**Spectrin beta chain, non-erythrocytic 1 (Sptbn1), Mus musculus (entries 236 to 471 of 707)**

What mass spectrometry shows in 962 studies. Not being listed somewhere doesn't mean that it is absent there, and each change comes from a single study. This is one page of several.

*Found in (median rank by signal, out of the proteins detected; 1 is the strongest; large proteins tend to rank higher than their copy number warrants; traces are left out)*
  pelvis — #530 of 6100 (1 study)
  fetal liver HSPCs — #420 of 3800 (1 study)
  CD8+ T cells — #550 of 6500 (15 studies, middle half 350 to 1200)
  intestinal villus — #220 of 1000 (1 study)
  thymus — #600 of 7800 (3 studies, 550 to 730)
  RIL-175 cells — #300 of 1900 (1 study)
  C2C12 cells — #540 of 6100 (2 studies, 390 to 690)
  stomach — #610 of 7700 (3 studies, 340 to 650)
  MutuDC cells — #570 of 6400 (1 study)
  skeletal muscle fibers — #270 of 1500 (3 studies, 260 to 300)
  skin — #370 of 2600 (4 studies, 56 to 650)
  hippocampal graft (Homo sapiens with Mus musculus) — #630 of 7600 (1 study)
  peripheral nerve — #390 of 2900 (1 study)
  pluripotent stem cells — #620 of 7000 (1 study)
  preMegE bone marrow progenitors — #490 of 4200 (1 study)
  pancreatic epithelial cells — #570 of 5400 (1 study)
  cornea — #250 of 1000 (2 studies, 240 to 260)
  CGR8 cells — #610 of 6000 (1 study)
  cortical projection neurons — #300 of 1400 (1 study)
  forebrain excitatory neurons — #560 of 4700 (1 study)
  myeloid-derived suppressor cells — #150 of 340 (1 study)
  ileum (Mus musculus with Schistosoma mansoni) — #270 of 1100 (1 study)
  cornea (Mus musculus with Homo sapiens) — #240 of 830 (1 study)
  calvaria — #570 of 4600 (1 study)
  aortic root — #420 of 2400 (1 study)
  spleen — #720 of 7000 (10 studies, middle half 180 to 860)
  Neuro-2a cells — #510 of 3500 (3 studies, 100 to 690)
  Hepa 1-6 cells — #780 of 7800 (1 study)
  bronchoalveolar lavage fluid — #390 of 1900 (2 studies, 220 to 560)
  pancreas — #780 of 7400 (2 studies, 290 to 1300)
  bone marrow myeloid cells — #160 of 300 (1 study)
  lymph node fibroblastic reticular cells — #490 of 2800 (1 study)
  AML12 cells — #600 of 4100 (3 studies, 100 to 640)
  hematopoietic stem cells — #370 of 1500 (3 studies, 110 to 540)
  natural killer cells — #650 of 4600 (2 studies, 220 to 1100)
  Hoxb8 progenitor cells — #680 of 4800 (1 study)
  neural stem cells — #600 of 3600 (4 studies, 17 to 1300)
  bone marrow — #520 of 2600 (5 studies, 89 to 820)
  C2C12 myotubes — #620 of 3800 (3 studies, 230 to 1600)
  gonadal white adipose tissue — #330 of 1000 (1 study)
  round spermatids — #800 of 6100 (2 studies, 600 to 1000)
  extensor digitorum longus muscle — #600 of 3400 (2 studies, 170 to 1000)
  neural progenitor cells — #510 of 2400 (3 studies, 160 to 940)
  liver — #730 of 4800 (89 studies, middle half 330 to 1200)
  rod photoreceptors — #340 of 1100 (1 study)
  3T3-L1 adipocytes — #580 of 3000 (1 study)
  hematopoietic progenitor cells — #880 of 6600 (1 study)
  triceps brachii muscle — #480 of 2000 (1 study)
  MC3T3 cells — #240 of 480 (1 study)
  pre-B cells — #620 of 3000 (2 studies, 480 to 750)
  prostate — #630 of 3100 (2 studies, 550 to 710)
  Hoxb8-derived neutrophils — #710 of 3900 (1 study)
  hepatocytes — #720 of 3900 (5 studies, 77 to 1600)
  embryonic cerebral cortex — #920 of 6200 (2 studies, 730 to 1100)
  bone marrow-derived macrophages — #700 of 3600 (13 studies, middle half 290 to 1500)
  pancreatic islets — #920 of 5700 (6 studies, 130 to 1100)
  C2C12 myoblasts — #510 of 1700 (1 study)
  quadriceps muscle — #690 of 3100 (3 studies, 270 to 850)
  tibialis anterior muscle — #550 of 2000 (3 studies, 350 to 1000)
  mast cells — #1000 of 6600 (1 study)
  skeletal muscle — #740 of 3500 (14 studies, middle half 300 to 1000)
  Paneth cells — #860 of 4600 (1 study)
  liver-recruited macrophages — #880 of 4600 (1 study)
  γδT17 cells — #1000 of 6100 (1 study)
  LSK hematopoietic stem and progenitor cells — #510 of 1500 (1 study)
  leukemia stem cells — #1000 of 6100 (2 studies, 310 to 1700)
  Paneth cells (Mus musculus with Salmonella enterica) — #900 of 4600 (1 study)
  granulosa cells — #760 of 3200 (1 study)
  retinal progenitor cells — #940 of 4700 (1 study)
  soleus muscle — #810 of 3500 (6 studies, 150 to 1200)
  small cell lung cancer cells — #1100 of 5700 (1 study)
  mammary xenograft tumor (Homo sapiens with Mus musculus) — #1300 of 8100 (1 study)
  neuroblastoma tumor — #1300 of 8200 (2 studies, 1000 to 1600)
  marginal zone B cells — #1000 of 4900 (1 study)
  spinal cord macrophages — #1300 of 8400 (1 study)
  splenic marginal zone B cells — #1000 of 4900 (1 study)
  blastocyst — #970 of 4300 (4 studies, 500 to 1100)
  Hoxb8-derived macrophages — #1100 of 5100 (2 studies, 880 to 1200)
  mammary tumor cells — #790 of 2800 (2 studies, 120 to 1500)
  monocytic MDSCs — #660 of 1900 (1 study)
  macrophages — #1100 of 5500 (2 studies, 1000 to 1200)
  mini-oocytes — #1200 of 6000 (1 study)
  cone photoreceptors — #530 of 1100 (1 study)
  embryo — #1200 of 5400 (2 studies, 280 to 2000)
  late 2-cell embryo — #1200 of 5200 (2 studies, 1100 to 1200)
  reticulocytes — #720 of 1900 (1 study)
  inhibitory forebrain neurons — #1000 of 3800 (1 study)
  Pfa1 embryonic fibroblasts — #730 of 1900 (1 study)
  GT1-7 cells — #1000 of 3700 (1 study)
  sperm — #1100 of 4200 (3 studies, 280 to 1800)
  osteoclasts — #1000 of 3400 (1 study)
  gastrocnemius muscle — #990 of 3100 (6 studies, 330 to 1100)
  activated T cells — #900 of 2300 (1 study)
  blood plasma — #720 of 1400 (2 studies, 190 to 1300)
  immortalized bone marrow-derived macrophages — #1200 of 3900 (4 studies, 650 to 1500)
  late 1-cell embryo — #1400 of 5200 (2 studies, 1300 to 1500)
  primary hepatocytes — #1400 of 4900 (2 studies, 1300 to 1600)
  IMG microglial cells — #1800 of 7700 (2 studies, 1600 to 2000)
  microglia — #1600 of 6000 (9 studies, middle half 740 to 1800)
  4-cell embryo — #1200 of 3600 (2 studies)
  8-cell embryo — #1300 of 3900 (2 studies)
  preCFU-E bone marrow progenitors — #1400 of 4400 (1 study)
  bone marrow-derived dendritic cells (Mus musculus with Murine coronavirus) — #1100 of 2600 (1 study)
  renal proximal tubule cells — #1000 of 2000 (1 study)
  oocytes — #1200 of 2800 (6 studies, 280 to 2000)
  ascites — #850 of 1500 (2 studies, 690 to 1000)
  rectus femoris muscle — #1200 of 2700 (1 study)
  saliva — #1200 of 2700 (1 study)
  RAW264.7 cells — #1700 of 5100 (4 studies, 420 to 2300)
  cultured microglia — #2000 of 7000 (1 study)
  pancreatic ductal adenocarcinoma xenograft (Homo sapiens with Mus musculus) — #1300 of 2800 (1 study)
  cerebrospinal fluid — #1100 of 1900 (4 studies, 480 to 1200)
  MII oocytes — #1800 of 5200 (2 studies, 1500 to 2100)
  urine — #1100 of 2000 (1 study)
  2-cell embryo — #1100 of 1800 (2 studies, 1000 to 1200)
  cecal contents (microbial community with Mus musculus) — #1100 of 1800 (1 study)
  morula — #1800 of 4300 (2 studies, 1600 to 2000)
  bone marrow-derived dendritic cells — #1500 of 2900 (2 studies, 1100 to 1900)
  splenic red pulp macrophages — #2200 of 6400 (1 study)
  1-cell embryo — #1400 of 2500 (1 study)
  full-grown oocytes — #1600 of 3200 (2 studies, 1500 to 1700)
  oocytes and preimplantation embryos — #1700 of 2600 (1 study)
  BMA3.1A7 cells — #2600 of 5500 (1 study)
  J774A.1 cells — #3100 of 5900 (1 study)
  alveolar macrophages — #2800 of 4000 (1 study)

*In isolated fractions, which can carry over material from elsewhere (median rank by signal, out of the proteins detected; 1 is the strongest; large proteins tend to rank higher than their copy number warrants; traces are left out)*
  cerebral cortex, synaptic membranes — #2 of 1100 (1 study)
  hippocampus, FACS-sorted mossy fiber synaptosomes — #3 of 2400 (1 study)
  brain, synaptoneurosomes — #4 of 4300 (1 study)
  lung, integral membranes — #3 of 2200 (1 study)
  embryonic fibroblasts, chromatin gradient fraction 4 — #3 of 1900 (1 study)
  forebrain, integral membranes — #4 of 1900 (1 study)
  cerebral cortex, synaptoneurosomes — #7 of 5500 (2 studies, 2 to 12)
  brain, synaptic vesicles — #7 of 3100 (1 study)
  brain, synaptosomes — #6 of 1800 (1 study)
  kidney, extracted fraction — #9 of 2300 (1 study)
  brain, RNA-bound proteins (XRNAX) — #5 of 670 (1 study)
  cerebral cortex, synaptic fraction — #8 of 1700 (1 study)
  spinal cord, insoluble fraction — #13 of 3800 (1 study)
  kidney, integral membranes — #10 of 1700 (1 study)
  striatum, crude synaptosomes — #7 of 830 (1 study)
  lung, insoluble fraction — #12 of 2000 (1 study)
  hippocampus, autophagic vesicles — #14 of 1800 (1 study)
  lung, soluble fraction — #16 of 1900 (1 study)
  urinary bladder, integral membranes — #16 of 1800 (1 study)
  hippocampus, synaptic membranes — #21 of 2900 (1 study)
  embryonic fibroblasts, chromatin gradient fraction 3 — #13 of 990 (1 study)
  spleen, integral membranes — #23 of 2200 (1 study)
  lens, cytoskeleton — #7 of 200 (1 study)
  cerebral cortex, synaptosomes — #36 of 4800 (3 studies, 2 to 150)
  synaptosomes — #28 of 2300 (2 studies, 27 to 29)
  lens, membranes — #11 of 330 (1 study)
  pancreas, soluble fraction — #41 of 4000 (1 study)
  splenic dendritic cells, plasma membrane — #24 of 1400 (1 study)
  embryonic stem cells, nuclear extract — #40 of 3200 (2 studies, 22 to 57)
  striatum synaptosomes, synaptosomes — #36 of 2500 (1 study)
  lung, nuclear extract — #64 of 7400 (1 study)
  prefrontal cortex, synaptic membranes — #45 of 3100 (1 study)
  intestine, integral membranes — #37 of 1900 (1 study)
  heart, integral membranes — #28 of 1100 (1 study)
  brain, membranes — #56 of 3700 (4 studies, 6 to 110)
  cerebellum, synaptic membranes — #57 of 3000 (1 study)
  brain, mitochondria — #54 of 2700 (2 studies, 48 to 61)
  striatum, synaptic membranes — #56 of 2700 (2 studies, 45 to 68)
  intestinal organoids, mitochondria — #57 of 2700 (1 study)
  striatum, synaptosomes — #72 of 4300 (2 studies, 6 to 140)
  retina outer nuclear layer, outer nuclear layer — #63 of 3200 (1 study)
  primary myoblasts, cytoplasm — #72 of 3800 (1 study)
  heart, decellularized extracellular matrix — #62 of 2600 (1 study)
  tail tendon, high salt/SDS extract — #41 of 1100 (1 study)
  epiblast stem cells, chromatin — #77 of 4000 (1 study)
  prostate dorsolateral lobe, extracellular matrix — #43 of 1200 (1 study)
  astrocytes, culture medium — #73 of 3400 (1 study)
  dermal microvascular endothelial cells, extracellular vesicles — #74 of 3300 (1 study)
  cortical cultures, culture medium (Mus musculus with Human alphaherpesvirus 1) — #67 of 2600 (1 study)
  heart left ventricle, soluble fraction — #87 of 3800 (1 study)
  hippocampus, synaptosomes — #89 of 3900 (6 studies, 2 to 160)
  hippocampus, plaque penumbra 2 — #30 of 440 (1 study)
  brain, amyloid plaques — #36 of 610 (1 study)
  9091 pancreatic cancer cells, culture medium — #78 of 2700 (1 study)
  cortical cultures, culture medium — #77 of 2500 (1 study)
  cortical neurons, axons — #53 of 1100 (1 study)
  hippocampus, plaque penumbra 1 — #30 of 360 (1 study)
  early differentiated embryonic stem cells, chromatin — #100 of 4200 (1 study)
  kidney, nuclear extract — #140 of 7200 (1 study)
  lung, extracellular vesicles — #89 of 2600 (1 study)
  SCLC cells, extracellular vesicles — #85 of 2300 (1 study)
  4T1 cells, extracellular vesicles — #60 of 1100 (1 study)
  pancreatic ductal adenocarcinoma cells, integrin adhesion complexes — #41 of 420 (1 study)
  brain endothelial cells, culture medium — #92 of 2000 (1 study)
  embryonic stem cells, nucleus — #130 of 4200 (3 studies, 29 to 300)
  gonadal white adipocytes, culture medium — #170 of 6900 (1 study)
  cortical neuron neurites, neurites — #140 of 4500 (1 study)
  brain endothelial cells, extracellular vesicles — #150 of 4900 (1 study)
  hippocampus, cytosol — #190 of 7800 (1 study)
  cerebellar neurons, axons — #74 of 1100 (1 study)
  embryonic fibroblasts, membranes — #140 of 3700 (1 study)
  sciatic nerve, myelin — #71 of 1000 (1 study)
  pancreatic cancer cells, culture medium — #120 of 2800 (1 study)
  brain, myelin — #68 of 840 (4 studies, 18 to 150)
  cerebral cortex, cytosol — #230 of 8200 (1 study)
  TKE2 cells, extracellular vesicles — #91 of 1200 (1 study)
  heart, membranes — #170 of 3800 (2 studies, 59 to 270)
  gastrocnemius muscle, soluble fraction — #180 of 4300 (1 study)
  inferior colliculus, synaptosome-enriched P2 fraction — #190 of 4700 (1 study)
  skeletal muscle, integral membranes — #96 of 1100 (1 study)
  hippocampus, senile plaques — #49 of 250 (1 study)
  C2C12 myotubes, culture medium — #110 of 1200 (1 study)
  8661 pancreatic cancer cells, culture medium — #160 of 2600 (1 study)
  embryonic fibroblasts, cytoplasm — #140 of 2000 (1 study)
  placenta, extracellular vesicles — #110 of 1200 (1 study)
  retina photoreceptor segments, photoreceptor segments — #180 of 3000 (1 study)
  striatum, extracellular vesicles — #91 of 790 (1 study)
  tail tendon, soluble fraction — #170 of 2600 (1 study)
  small intestine, extracellular vesicles — #100 of 900 (1 study)
  macrophages, ribosomes — #130 of 1400 (1 study)
  3T3-J2 fibroblasts, culture medium — #120 of 1100 (1 study)
  retina, membranes — #190 of 2600 (2 studies, 38 to 340)
  forebrain excitatory neurons, nucleus — #170 of 2100 (1 study)
  Melan-a cells, culture medium — #110 of 850 (1 study)
  cortical neuron soma, soma — #290 of 5800 (1 study)
  brown adipose tissue, mitochondria — #130 of 1200 (5 studies, 23 to 290)
  small intestinal epithelial cells, membranes — #310 of 6400 (1 study)
  brain and spinal cord, myelin — #260 of 4400 (1 study)
  embryonic stem cells, acid-extracted histones — #110 of 720 (2 studies, 52 to 160)
  cortical neurons, membranes — #180 of 1900 (1 study)
  brain, extracellular vesicles — #220 of 2900 (2 studies, 160 to 280)
  Tm1 cells, culture medium — #130 of 940 (1 study)
  bone marrow c-Kit+ cells, culture medium — #140 of 1000 (1 study)
  C2C12 cells, nucleus — #320 of 5800 (1 study)
  embryonic stem cells, cytosol — #250 of 3300 (1 study)
  kidney tubular epithelial cells, mitochondria — #160 of 1400 (1 study)
  dermal fibroblasts, culture medium — #100 of 510 (1 study)
  E0771 LM2 cells, plasma membrane — #290 of 3300 (1 study)
  iKras PDAC cells, OOPS organic phase — #260 of 2600 (1 study)
  hepatic stellate cells, membranes — #330 of 3900 (1 study)
  T-cell blasts, T-cell immunological synaptosomes — #310 of 3300 (1 study)